# Yersinia pseudotuberculosis YPIII proteome after acute temperature stress versus unexposed control

Yersinia pseudotuberculosis is normally grown at 26 °C, and entry into a warm-blooded host or fever exposes it to a sudden rise in temperature. Exponentially growing YPIII cultures in LB were given a short temperature shock and compared with unexposed cultures. A sudden temperature rise unfolds proteins and triggers the heat shock regulon, which encodes chaperones and proteases.

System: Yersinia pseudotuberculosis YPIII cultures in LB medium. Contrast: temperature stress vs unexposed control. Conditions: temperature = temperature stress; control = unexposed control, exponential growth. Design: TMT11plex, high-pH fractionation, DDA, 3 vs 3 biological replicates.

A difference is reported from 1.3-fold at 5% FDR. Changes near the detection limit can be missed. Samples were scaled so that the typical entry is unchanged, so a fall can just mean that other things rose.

Of 2456 proteins compared, 95 were higher and 95 lower in “temperature” than in “control”.

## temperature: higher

| Symbol | Name | Fold |
| --- | --- | --- |
| ibpB | Small heat shock protein IbpB | 6.6× |
| ibpA | Small heat shock protein IbpA | 6.2× |
| YPK_2199 | Uncharacterized protein | 3.5× |
| YPK_2197 | HEAT repeat domain-containing protein | 3.5× |
| YPK_1731 | Selenoprotein ydfZ | 3.5× |
| YPK_1397 | Uncharacterized protein | 3.4× |
| YPK_3349 |  | 3.4× |
| YPK_0136 | Gluconokinase | 3.1× |
| YPK_1980 |  | 3× |
| YPK_3691 | Anaerobic ribonucleoside-triphosphate reductase | 3× |
| grcA | Autonomous glycyl radical cofactor | 3× |
| YPK_0147 |  | 2.5× |
| YPK_RS18560 |  | 2.5× |
| YPK_2198 | Uncharacterized protein | 2.5× |
| YPK_4004 | TIM-barrel domain-containing protein | 2.5× |
| YPK_4005 | UPF0261 protein YPK_4005 | 2.4× |
| groEL | Chaperonin GroEL | 2.2× |
| YPK_3452 | peptidase Do | 2.1× |
| groES | Co-chaperonin GroES | 2.1× |
| YPK_0520 | peptidase Do | 2.1× |
| dnaK | Chaperone protein DnaK | 1.9× |
| YPK_1901 | Uncharacterized protein | 1.9× |
| YPK_1210 | Transcriptional regulator, XRE family | 1.8× |
| hslU | ATP-dependent protease ATPase subunit HslU | 1.8× |
| YPK_2829 | Transcriptional regulator, XRE family | 1.8× |
| YPK_0183 | Tail fiber repeat 2 protein | 1.8× |
| YPK_1634 | Extracellular solute-binding protein family 1 | 1.8× |
| YPK_2677 | Formate acetyltransferase | 1.8× |
| YPK_3875 | Tellurite resistance TerB | 1.8× |
| YPK_0555 | Mannitol dehydrogenase domain | 1.7× |
| YPK_0031 | DM13 domain-containing protein | 1.7× |
| YPK_0176 | Heat shock protein 15 | 1.7× |
| htpX | Protease HtpX | 1.7× |
| pepT | Peptidase T | 1.7× |
| YPK_2659 | Aminoglycoside phosphotransferase domain-containing protein | 1.6× |
| YPK_2943 | UDP-glucose 4-epimerase | 1.6× |
| YPK_0120 | Universal stress protein | 1.6× |
| YPK_1894 | Phage shock protein A, PspA | 1.6× |
| YPK_3976 |  | 1.6× |
| YPK_3715 |  | 1.6× |
| YPK_1128 | ABC transporter related | 1.6× |
| grpE | Protein GrpE | 1.5× |
| hslV | ATP-dependent protease subunit HslV | 1.5× |
| YPK_2674 | asparaginase | 1.5× |
| dnaJ | Chaperone protein DnaJ | 1.5× |
| YPK_3195 |  | 1.5× |
| YPK_0941 | Phage major capsid protein, P2 family | 1.5× |
| YPK_0105 |  | 1.5× |
| YPK_3627 |  | 1.5× |
| deoB | Phosphopentomutase | 1.5× |
| YPK_3097 | Phage protein | 1.5× |
| YPK_1631 | ABC transporter related | 1.5× |
| uxaC | Uronate isomerase | 1.5× |
| YPK_0976 | Transcriptional regulator, LacI family | 1.5× |
| YPK_3956 | Uncharacterized protein | 1.4× |
| ureE | Urease accessory protein UreE | 1.4× |
| ureF | Urease accessory protein UreF | 1.4× |
| YPK_3391 |  | 1.4× |
| YPK_1858 | Cyclopropane-fatty-acyl-phospholipid synthase | 1.4× |
| YPK_3837 | Subtilase cytotoxin subunit B | 1.4× |
| uxuA | Mannonate dehydratase | 1.4× |
| YPK_3285 | Uncharacterized protein | 1.4× |
| YPK_2830 | DinI family protein | 1.4× |
| YPK_3161 | Thioredoxin domain | 1.4× |
| YPK_0587 | Glycosyl hydrolase 36 catalytic domain-containing protein | 1.4× |
| YPK_2268 | Acetyl-CoA hydrolase/transferase | 1.4× |
| YPK_0589 | Extracellular solute-binding protein family 1 | 1.4× |
| YPK_0631 | DUF3892 domain-containing protein | 1.4× |
| YPK_1633 | Transcriptional regulator, LacI family | 1.4× |
| YPK_1896 | Phage shock protein C, PspC | 1.4× |
| rimM | Ribosome maturation factor RimM | 1.4× |
| YPK_2679 | Pyruvate formate-lyase-activating enzyme | 1.4× |
| lldD | L-lactate dehydrogenase | 1.4× |
| deoD | Purine nucleoside phosphorylase DeoD-type | 1.4× |
| YPK_3824 | FxsA cytoplasmic membrane protein | 1.4× |
| YPK_3877 | Stress protein | 1.3× |
| YPK_1136 |  | 1.3× |
| YPK_3378 | Transcriptional regulator, DeoR family | 1.3× |
| YPK_1399 | Dyp-type peroxidase family | 1.3× |
| YPK_1799 | ABC transporter related | 1.3× |
| YPK_0994 | D-tagatose-1,6-bisphosphate aldolase subunit GatZ | 1.3× |
| YPK_0463 | Quinone oxidoreductase, YhdH/YhfP family | 1.3× |
| YPK_0385 | Type VI secretion system effector, Hcp1 family | 1.3× |
| gpmA | 2,3-bisphosphoglycerate-dependent phosphoglycerate mutase | 1.3× |
| YPK_1023 | Transcriptional regulator, LysR family | 1.3× |
| YPK_2922 |  | 1.3× |
| YPK_1632 | Phosphomannomutase | 1.3× |
| YPK_3955 | HTH cro/C1-type domain-containing protein | 1.3× |
| YPK_1576 | 5-keto-D-gluconate 5-reductase | 1.3× |
| YPK_2839 | Porin Gram-negative type | 1.3× |
| YPK_4081 | Pyridine nucleotide-disulphide oxidoreductase dimerisation region | 1.3× |
| YPK_0585 | Glycoamylase-like domain-containing protein | 1.3× |
| YPK_0057 | D-xylose-binding periplasmic protein | 1.3× |
| YPK_2161 | [Ribosomal protein uS5]-alanine N-acetyltransferase | 1.3× |
| YPK_3881 | Uncharacterized protein | 1.3× |

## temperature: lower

| Symbol | Protein | Fold |
| --- | --- | --- |
| YPK_2398 | Flagellar protein FliL | 3× |
| YPK_3656 | Glycoprotein/receptor | 2.8× |
| YPK_3663 | Uncharacterized protein | 2.4× |
| YPK_1884 | YjbD family (DUF3811) | 2.2× |
| YPK_3617 | OmpA/MotB domain protein | 2.1× |
| YPK_0956 | Tetratricopeptide repeat protein | 2.1× |
| xseB | Exodeoxyribonuclease 7 small subunit | 2.1× |
| YPK_1047 | Membrane-bound lytic murein transglycosylase A | 2.1× |
| YPK_2496 | TRAP dicarboxylate transporter, DctP subunit | 2× |
| YPK_0395 | Type VI secretion ATPase, ClpV1 family | 2× |
| PIBX090 |  | 1.9× |
| YPK_0401 | Type VI secretion system Vgr family protein | 1.9× |
| YPK_1767 | Uncharacterized protein | 1.9× |
| YPK_2979 | Cyclase/dehydrase | 1.8× |
| YPK_1847 | FeS assembly scaffold SufA | 1.8× |
| YPK_2427 | Negative regulator of flagellin synthesis | 1.8× |
| YPK_4075 | Inner membrane protein | 1.8× |
| YPK_1838 | NLP/P60 protein | 1.8× |
| YPK_3177 | Lipopolysaccharide biosynthesis protein | 1.8× |
| YPK_1725 | Uncharacterized protein | 1.8× |
| YPK_4237 | Extracellular solute-binding protein family 3 | 1.8× |
| YPK_1735 | Inner membrane protein ylaC | 1.8× |
| YPK_1464 | Lytic murein transglycosylase B | 1.8× |
| YPK_1659 | Uncharacterized protein | 1.8× |
| rpoZ | DNA-directed RNA polymerase subunit omega | 1.7× |
| YPK_2357 | DUF2594 family protein | 1.7× |
| YPK_1740 | Cold shock-like protein CspB | 1.7× |
| hfq | RNA-binding protein Hfq | 1.7× |
| YPK_2382 | Flagellar hook-associated protein 2 | 1.7× |
| YPK_0738 | Efflux transporter, RND family, MFP subunit | 1.7× |
| YPK_2474 | Cold shock-like protein CspB | 1.7× |
| YPK_1291 | Type IV pilus biogenesis/stability protein PilW | 1.6× |
| YPK_3481 | Uncharacterized protein | 1.6× |
| YPK_2885 | Peptidase S11 D-alanyl-D-alanine carboxypeptidase 1 | 1.6× |
| YPK_2422 | Flagellar hook protein FlgE | 1.6× |
| YPK_2654 | Peptidoglycan-binding domain 1 protein | 1.6× |
| slyX | Protein SlyX | 1.6× |
| YPK_0096 | Pectate lyase | 1.6× |
| YPK_1954 | Virulence factor | 1.6× |
| YPK_3185 | O-antigen biosynthesis protein Wxy | 1.6× |
| YPK_2836 | Beta-lactamase | 1.5× |
| YPK_3412 | Arogenate dehydratase | 1.5× |
| YPK_2087 | DUF1496 domain-containing protein | 1.5× |
| acpP | Acyl carrier protein | 1.5× |
| YPK_1277 | Iron-sulfur cluster assembly scaffold protein IscU | 1.5× |
| YPK_0233 | Formate/nitrite transporter | 1.5× |
| YPK_1195 | Tyr recombinase domain-containing protein | 1.5× |
| PIBX094 |  | 1.5× |
| YPK_2094 | Protein YeaC | 1.5× |
| YPK_2171 | Extracellular solute-binding protein family 1 | 1.5× |
| YPK_1866 | Glutaredoxin | 1.5× |
| YPK_2235 | Protein PhoH | 1.5× |
| YPK_2517 | Amino acid permease-associated region | 1.5× |
| YPK_3297 | Glycerophosphoryl diester phosphodiesterase | 1.5× |
| YPK_3639 | Pectinesterase | 1.5× |
| YPK_3987 | Probable queuosine precursor transporter | 1.5× |
| YPK_2416 |  | 1.4× |
| YPK_3214 | Haemolysin expression modulating family protein | 1.4× |
| PIBX086 |  | 1.4× |
| YPK_0354 | Histone family protein DNA-binding protein | 1.4× |
| YPK_0103 | Diguanylate phosphodiesterase | 1.4× |
| YPK_2639 | Integral membrane protein, PqiA family | 1.4× |
| PIBX036 |  | 1.4× |
| YPK_0438 | Phytase-like domain-containing protein | 1.4× |
| YPK_1641 | Mechanosensing system component YbdG | 1.4× |
| YPK_1772 | YebV family protein | 1.4× |
| flgI | Flagellar P-ring protein | 1.4× |
| YPK_2389 | Bacteriophage protein | 1.4× |
| zapB | Cell division protein ZapB | 1.4× |
| YPK_3985 | P-type Zn(2+) transporter | 1.4× |
| YPK_0997 | Chondroitin sulfate ABC lyase | 1.4× |
| PIBX047 |  | 1.4× |
| YPK_3992 | glycerophosphodiester phosphodiesterase | 1.4× |
| YPK_0080 | Sulfatase | 1.4× |
| YPK_1140 |  | 1.4× |
| YPK_2381 | Flagellin | 1.4× |
| YPK_2661 | UPF0434 protein YPK_2661 | 1.4× |
| YPK_1378 | Sulfatase | 1.4× |
| YPK_2947 | PsiF repeat protein | 1.4× |
| nanT | Sialic acid transporter NanT | 1.3× |
| mltF | Membrane-bound lytic murein transglycosylase F | 1.3× |
| YPK_3246 | Major facilitator superfamily MFS_1 | 1.3× |
| YPK_1361 | Glycine cleavage system transcriptional repressor | 1.3× |
| PIBX062 |  | 1.3× |
| PIBX088 |  | 1.3× |
| YPK_2751 | Periplasmic binding protein | 1.3× |
| YPK_0528 | Uncharacterized protein | 1.3× |
| YPK_2591 | ImcF domain protein | 1.3× |
| YPK_1940 | YdgH/BhsA/McbA-like domain-containing protein | 1.3× |
| YPK_1783 | Tail-specific protease | 1.3× |
| YPK_0442 | Cold shock-like protein CspB | 1.3× |
| YPK_3118 | Phage-related membrane protein | 1.3× |
| rpmC | Large ribosomal subunit protein uL29 | 1.3× |
| YPK_1124 | Cold shock-like protein CspB | 1.3× |
| YPK_1523 | Flagellar regulator flk | 1.3× |

Chaperones and proteases of the heat shock regulon rise, led by IbpA and IbpB, with GroEL, GroES, DnaK, HslU and two peptidase Do proteins. Several anaerobic enzymes also increase, including the glycyl radical cofactor GrcA, anaerobic ribonucleotide reductase and formate acetyltransferase. Because formate acetyltransferase also rises under hypoxia, part of this increase may reflect lower oxygen in the warmer culture rather than heat itself. Flagellar and type VI secretion proteins are among those that fall.